**ZEAMMB73_Zm00001d043167 (PsbP domain-containing protein 6 chloroplastic) in Zea mays**

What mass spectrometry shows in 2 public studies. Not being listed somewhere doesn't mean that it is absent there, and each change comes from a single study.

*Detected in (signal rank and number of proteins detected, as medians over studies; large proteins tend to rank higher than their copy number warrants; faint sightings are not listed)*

leaf (Zea mays with Bipolaris maydis); rank 140 of 680 (1 study)
leaf; rank 720 of 1500 (1 study)

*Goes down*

PEG osmotic stress vs control in sensitive line [leaves of popcorn maize seedlings of the osmotic-sensitive inbred line 1877-3]: 28x (n=3)